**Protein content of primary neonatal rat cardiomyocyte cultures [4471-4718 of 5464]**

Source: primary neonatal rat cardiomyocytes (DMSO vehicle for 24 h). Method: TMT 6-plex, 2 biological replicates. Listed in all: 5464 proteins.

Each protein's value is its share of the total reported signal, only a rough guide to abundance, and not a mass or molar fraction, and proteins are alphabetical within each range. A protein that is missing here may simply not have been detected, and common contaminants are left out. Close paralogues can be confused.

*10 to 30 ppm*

| Gene | Protein |
| --- | --- |
| Abcd1 | ATP-binding cassette sub-family D member 1 |
| Abi2 | F1LYA6_RAT Protein Abi2 |
| Acbd4 | Acyl-CoA-binding domain-containing protein 4 |
| Acp5 | Tartrate-resistant acid phosphatase type 5 |
| Adcy6 | Adenylate cyclase type 6 |
| Ajuba | LIM domain-containing protein ajuba |
| Aldh3a1 | Aldehyde dehydrogenase, dimeric NADP-preferring |
| Alg9 | D3ZCW5_RAT Asparagine-linked glycosylation 9 homolog (Yeast, alpha 1,2 mannosyltransferase) (Predicted) |
| Amdhd2 | N-acetylglucosamine-6-phosphate deacetylase |
| Amfr | D4ADJ6_RAT Protein Amfr |
| Amot | D4A9Q2_RAT Protein Amot |
| Anapc2 | B2RYJ1_RAT Anapc2 protein |
| Ankib1 | D4A731_RAT Protein Ankib1 |
| Apoe | Apolipoprotein E |
| Arid1b | F1LNP1_RAT Protein Arid1b |
| Arid4b | AT-rich interactive domain-containing protein 4B |
| Arse | Q32KK0_RAT Arylsulfatase E |
| Asnsd1 | D3ZWR3_RAT Protein Asnsd1 |
| Aspn | Q5XIH1_RAT Asporin |
| Atg7 | Ubiquitin-like modifier-activating enzyme ATG7 |
| Atp11b | M0RBD7_RAT Protein Atp11b |
| Baz1a | F1M4U9_RAT Protein Baz1a |
| Bdh2 | Dehydrogenase/reductase SDR family member 6 |
| Bmpr2 | F1LQC5_RAT Bone morphogenic protein receptor, type II (Serine/threonine kinase) |
| Bop1 | Ribosome biogenesis protein BOP1 |
| C9orf72 | Guanine nucleotide exchange factor C9orf72 homolog |
| Casz1 | F1M0M0_RAT Protein Casz1 |
| Cbl | D3ZV15_RAT Protein Cbl |
| Ccdc9 | M0RA86_RAT Protein Ccdc9 |
| Cd3eap | D4ADE7_RAT Protein Cd3eap |
| Cd55 | Q9Z0M0_RAT Cd55 molecule |
| Cd82 | CD82 antigen |
| Cdc40 | F1LTB9_RAT Cell division cycle 40 homolog (Yeast) (Predicted), isoform CRA_a |
| Cdk13 | F1M1X9_RAT Protein Cdk13 |
| Cdk5rap1 | Mitochondrial tRNA methylthiotransferase CDK5RAP1 |
| Cdk9 | Cyclin-dependent kinase 9 |
| Cend1 | Cell cycle exit and neuronal differentiation protein 1 |
| Cit | Citron rho-interacting kinase |
| Cldnd1 | G3V674_RAT Claudin domain containing 1, isoform CRA_b |
| Cnot2 | Q5PPJ8_RAT CCR4-NOT transcription complex, subunit 2 |
| Cnot4 | Q498M7_RAT CCR4-NOT transcription complex, subunit 4 |
| Cog3 | Q5XHZ8_RAT Component of oligomeric golgi complex 3 |
| Col12a1 | Collagen alpha-1(XII) chain |
| Cops7b | D3ZU52_RAT COP9 (Constitutive photomorphogenic) homolog, subunit 7b (Arabidopsis thaliana) (Predicted), isoform CRA_b |
| Cryl1 | Lambda-crystallin homolog |
| Cybc1 | Cytochrome b-245 chaperone 1 |
| Ddhd2 | D3ZNR6_RAT Protein Ddhd2 |
| Ddx20 | F1MAM8_RAT Protein Ddx20 |
| Ddx56 | Q6AYT6_RAT DEAD (Asp-Glu-Ala-Asp) box polypeptide 56 |
| Dhps | Deoxyhypusine synthase |
| Dhx16 | Q6MG13_RAT DEAD/H (Asp-Glu-Ala-Asp/His) box polypeptide 16 |
| Dhx32 | D3ZGJ0_RAT Protein Dhx32 |
| Dpcd | Protein DPCD |
| Dpy19l3 | D4A9G5_RAT Protein Dpy19l3 |
| Dscr3 | E9PU42_RAT Down syndrome critical region gene 3 (Predicted), isoform CRA_c |
| Dtymk | D3ZUJ5_RAT Deoxythymidylate kinase (Predicted), isoform CRA_b |
| Dvl3 | D4ADV8_RAT Dishevelled 3, dsh homolog (Drosophila) (Predicted) |
| Ecm1 | Extracellular matrix protein 1 |
| Eif1ax | B5DF60_RAT Eukaryotic translation initiation factor 1A, Y-linked |
| Elovl1 | Q5U2Z8_RAT Protein Elovl1 |
| Exosc1 | M0RDC9_RAT Protein Exosc1 |
| Fam185a | M0RDY2_RAT Protein Fam185a |
| Fam195a | D3ZM07_RAT Protein Fam195a |
| Fam208a | M0RAP6_RAT Protein D14Abb1e |
| Farp2 | D3ZFK8_RAT FERM, RhoGEF and pleckstrin domain protein 2 (Predicted) |
| Fastkd2 | FAST kinase domain-containing protein 2, mitochondrial |
| Fbxl20 | F-box/LRR-repeat protein 20 |
| Fbxo3 | F-box only protein 3 |
| Fbxw17 | D3Z9G1_RAT Protein Fbxw17 |
| Fem1a | Protein fem-1 homolog A |
| Fmo5 | Flavin-containing monooxygenase 5 |
| Fpgt | E9PSM4_RAT Protein Fpgt |
| Frrs1 | D4A8Z3_RAT Protein Frrs1 |
| Galc | G3V6H1_RAT Galactosylceramidase |
| Galnt1 | Polypeptide N-acetylgalactosaminyltransferase 1 |
| Galnt7 | N-acetylgalactosaminyltransferase 7 |
| Gatad2a | G3V8R7_RAT GATA zinc finger domain containing 2A |
| Gckr | Glucokinase regulatory protein |
| Glrx2 | Glutaredoxin-2, mitochondrial |
| Glt8d1 | Glycosyltransferase 8 domain-containing protein 1 |
| Gpkow | G3V8Z3_RAT Protein Gpkow |
| Gramd4 | F1LYJ8_RAT Protein Gramd4 |
| Grk2 | Beta-adrenergic receptor kinase 1 |
| Grn | Progranulin |
| Herc1 | D4A3S5_RAT Protein Herc1 |
| Hk3 | Hexokinase-3 |
| Hmmr | Hyaluronan-mediated motility receptor |
| Hs2st1 | G3V7N0_RAT Heparan sulfate 2-O-sulfotransferase 1, isoform CRA_a |
| Ifi30 | Gamma-interferon-inducible lysosomal thiol reductase |
| Ifit2 | Q4V8H9_RAT Interferon-induced protein with tetratricopeptide repeats 2 |
| ifitm3 | Interferon-induced transmembrane protein 3 |
| Igf1r | Insulin-like growth factor 1 receptor |
| Ikbkg | NF-kappa-B essential modulator |
| Ints12 | Integrator complex subunit 12 |
| Iqgap3 | D3ZCS4_RAT Protein Iqgap3 |
| Irak4 | D4A7K4_RAT Protein Irak4 |
| Irs1 | G3V7V7_RAT Insulin receptor substrate 1 |
| Itga2 | F1LMR0_RAT Protein Itga2 |
| Itgam | G3V8L7_RAT Integrin alpha M |
| Iws1 | Protein IWS1 homolog |
| Kctd3 | D3ZNX0_RAT Potassium channel tetramerisation domain containing 3 |
| Khdrbs3 | KH domain-containing, RNA-binding, signal transduction-associated protein 3 |
| Kif21a | D3ZCG2_RAT Protein Kif21a |
| Kif2c | D3ZQG8_RAT Kinesin-like protein KIF2C |
| Klhl40 | D4AA43_RAT Protein Kbtbd5 |
| Kti12 | Protein KTI12 homolog |
| LOC100362047 | M0RD88_RAT Protein LOC100362047 |
| LOC100910447 | D3ZGR7_RAT Protein LOC100910447 |
| Lonp2 | Lon protease homolog 2, peroxisomal |
| Lrch1 | B2GV98_RAT Lrch1 protein |
| Lrrc1 | G3V6R4_RAT Protein Lrrc1 |
| Lrrc8a | Volume-regulated anion channel subunit LRRC8A |
| Lsm3 | D4A7U6_RAT LSM3 homolog, U6 small nuclear RNA associated (S. cerevisiae) (Predicted) |
| Lzts2 | Leucine zipper putative tumor suppressor 2 |
| M0RBV9 | M0RBV9_RAT Uncharacterized protein |
| Manbal | Q5BJY8_RAT Mannosidase, beta A, lysosomal-like |
| Map2 | Microtubule-associated protein 2 |
| Map4k3 | Mitogen-activated protein kinase kinase kinase kinase 3 |
| Mblac2 | D4A249_RAT Protein Mblac2 |
| Med12 | D3ZDE6_RAT Protein Med12 |
| Med14 | D4A020_RAT Protein Med14 |
| Mettl5 | B0BNB3_RAT Mettl5 protein |
| Mgrn1 | E3 ubiquitin-protein ligase MGRN1 |
| Mindy1 | Ubiquitin carboxyl-terminal hydrolase MINDY-1 |
| Mkln1 | Muskelin |
| Mlh1 | DNA mismatch repair protein Mlh1 |
| Mmp12 | Macrophage metalloelastase |
| Morc3 | D4A552_RAT Microrchidia 3 (Predicted) |
| Mov10 | D3ZUC2_RAT Protein Mov10 |
| Mphosph10 | G3V968_RAT M-phase phosphoprotein 10 (U3 small nucleolar ribonucleoprotein) (Predicted), isoform CRA_a |
| Mras | Ras-related protein M-Ras |
| Mrpl42 | Large ribosomal subunit protein mL42 |
| Mtm1 | Myotubularin |
| Nbn | Nibrin |
| Ncaph | D4A8M7_RAT Condensin complex subunit 2 |
| Ncdn | Neurochondrin |
| Ncf2 | Neutrophil cytosol factor 2 |
| Ndufa11 | NADH dehydrogenase [ubiquinone] 1 alpha subcomplex subunit 11 |
| Nelfe | Q6MG75_RAT Protein Rdbp |
| Nf2 | Merlin |
| Nktr | M0R991_RAT Protein Nktr |
| Nol11 | M0RA30_RAT Protein Nol11 |
| Nosip | D3ZH12_RAT Nitric oxide synthase interacting protein (Predicted), isoform CRA_b |
| Nudt12 | D4A2H8_RAT Nudix (Nucleoside diphosphate linked moiety X)-type motif 12 (Predicted) |
| Nudt4 | Diphosphoinositol polyphosphate phosphohydrolase 2 |
| Osbpl11 | B5DF74_RAT Oxysterol-binding protein |
| Paf1 | RNA polymerase II-associated factor 1 homolog |
| Pank2 | F1LT70_RAT Pantothenate kinase 2 (Hallervorden-Spatz syndrome) (Predicted), isoform CRA_a |
| Papola | D3ZK96_RAT Poly (A) polymerase alpha (Predicted), isoform CRA_a |
| Parp10 | D3ZZ94_RAT Protein Parp10 |
| Pcmtd1 | D4A629_RAT Protein Pcmtd1 |
| Pcsk6 | Proprotein convertase subtilisin/kexin type 6 |
| Pde4dip | Myomegalin |
| Phax | Phosphorylated adapter RNA export protein |
| Phf3 | D3ZKI5_RAT PHD finger protein 3 (Predicted) |
| Pip5k1c | Phosphatidylinositol 4-phosphate 5-kinase type-1 gamma |
| Pisd | Phosphatidylserine decarboxylase proenzyme, mitochondrial |
| Pkig | Q6YH22_RAT Protein Pkig |
| Plat | Tissue-type plasminogen activator |
| Plcl1 | Inactive phospholipase C-like protein 1 |
| Pld1 | Phospholipase D1 |
| Pnma2 | D4A068_RAT Protein Pnma2 |
| Polr3d | Q4FZS9_RAT Polymerase (RNA) III (DNA directed) polypeptide D |
| Polrmt | D3ZYB6_RAT DNA-directed RNA polymerase |
| Ppp1cc | Serine/threonine-protein phosphatase PP1-gamma catalytic subunit |
| Ppp1r9a | Neurabin-1 |
| Ppp2r5c | D4A1A5_RAT Protein Ppp2r5c |
| Prex1 | D3ZS72_RAT Protein Prex1 |
| Psmg2 | D3ZAQ4_RAT Protein Psmg2 |
| Ptpn6 | Tyrosine-protein phosphatase non-receptor type 6 |
| Pum3 | Pumilio homolog 3 |
| Rasa3 | Ras GTPase-activating protein 3 |
| Rbck1 | RanBP-type and C3HC4-type zinc finger-containing protein 1 |
| RGD1305508 | D3ZBC7_RAT Protein RGD1305508 |
| RGD1308908 | F1M8D7_RAT Protein RGD1308908 |
| RGD1309148 | D4AEL3_RAT Protein RGD1309148 |
| RGD1310352 | D3ZQ77_RAT Protein RGD1310352 |
| RGD1310429 | D3ZEJ9_RAT Protein RGD1310429 |
| RGD1560833 | M0R981_RAT Protein RGD1560833 |
| Rhbdf1 | Inactive rhomboid protein 1 |
| Rmdn2 | Regulator of microtubule dynamics protein 2 |
| Rngtt | D3ZH30_RAT Protein Rngtt |
| Rps27 | Small ribosomal subunit protein eS27 |
| Scaf11 | D4ABH1_RAT Protein Scaf11 |
| Scamp2 | Q5U2U4_RAT Protein Scamp2 |
| Sdad1 | Protein SDA1 homolog |
| Sdc4 | Syndecan-4 |
| Serhl2 | D4A071_RAT Protein Serhl2 |
| Sh2d4a | SH2 domain-containing protein 4A |
| Slc25a36 | D4ACN9_RAT Protein Slc25a36 |
| Slc25a42 | Mitochondrial coenzyme A transporter SLC25A42 |
| Slc31a1 | High affinity copper uptake protein 1 |
| Slc35b2 | Q497A2_RAT D-serine modulator-1 |
| Slc38a1 | Sodium-coupled neutral amino acid symporter 1 |
| Slc4a1ap | D3ZTF1_RAT Protein Slc4a1ap |
| Smg7 | D4ACJ3_RAT Protein Smg7 |
| Smurf2 | F1M3F2_RAT E3 ubiquitin-protein ligase |
| Snx16 | Sorting nexin-16 |
| Snx29 | D3ZMN5_RAT Protein Snx29 |
| Spats2 | F1LX68_RAT Protein Spats2 |
| Sphk2 | Q6AYB2_RAT Protein Sphk2 |
| Sra1 | G3V8C6_RAT Steroid receptor RNA activator 1 |
| Stn1 | CST complex subunit STN1 |
| Strip2 | D4A9V9_RAT Protein Strip2 |
| Stx8 | Syntaxin-8 |
| Sumf1 | D4A7I8_RAT Protein Sumf1 |
| Tacc3 | D3Z962_RAT Protein Tacc3 |
| Tap2 | Q6MGA3_RAT Antigen peptide transporter 2 |
| Tcf25 | D3ZC46_RAT Protein Tcf25 |
| Tdrkh | G3V8T7_RAT Protein Tdrkh |
| Tex2 | G3V9L1_RAT Protein Tex2 |
| Tldc1 | D4A255_RAT Protein RGD1308461 |
| Tm9sf1 | Transmembrane 9 superfamily member 1 |
| Tmem181 | B4F7D5_RAT Protein Tmem181 |
| Tmem186 | Transmembrane protein 186 |
| Tmem30a | Cell cycle control protein 50A |
| Tnfaip2 | D3ZYQ3_RAT Protein Tnfaip2 |
| Trappc5 | B0BNE3_RAT Protein Trappc5 |
| Trdn | Triadin |
| Trmt5 | F1LYK6_RAT tRNA (guanine(37)-N1)-methyltransferase |
| Tsc1 | Hamartin |
| Tsc22d2 | D3ZDW3_RAT Protein Tsc22d2 |
| Tsen34 | Q5XIB7_RAT Protein LOC100909510 |
| Ttc19 | Tetratricopeptide repeat protein 19, mitochondrial |
| Ttc3 | E3 ubiquitin-protein ligase TTC3 |
| Ttf2 | D3ZIG1_RAT Protein Ttf2 |
| Ube2f | NEDD8-conjugating enzyme UBE2F |
| Upf3b | D3ZBE8_RAT Protein Upf3b |
| Uri1 | D4A234_RAT Protein Uri1 |
| Usp8 | D3ZN39_RAT Ubiquitin carboxyl-terminal hydrolase |
| Utp18 | D3ZNH2_RAT Protein Utp18 |
| Vasn | D3ZAE6_RAT Protein Vasn |
| Vegfa | F1M6X1_RAT Vascular endothelial growth factor A |
| Vrk2 | D3ZUF8_RAT Protein Vrk2 |
| Wbp4 | WW domain-binding protein 4 |
| Wdr59 | D3ZGZ9_RAT Protein Wdr59 |
| Wdr6 | tRNA (34-2'-O)-methyltransferase regulator WDR6 |
| Wdr62 | F1LRR4_RAT Uncharacterized protein |
| Wdr92 | B1WC85_RAT Protein Wdr92 |
| Wwc3 | M0R8P6_RAT Protein Wwc3 |
| Yipf4 | Protein YIPF4 |
| Zbtb7a | G3V8P6_RAT Zinc finger and BTB domain containing 7a |
| Zfp281 | F1LMD1_RAT Protein Zfp281 |
| Zfp341 | F7ETL6_RAT Protein Zfp341 |
| Zfp512 | D3ZIF0_RAT Protein Zfp512 |
| Zfyve20 | D3ZL11_RAT Protein Zfyve20 |
| Zmym4 | D4A069_RAT Protein Zmym4 |
| Znfx1 | F1LMA9_RAT Protein Znfx1 |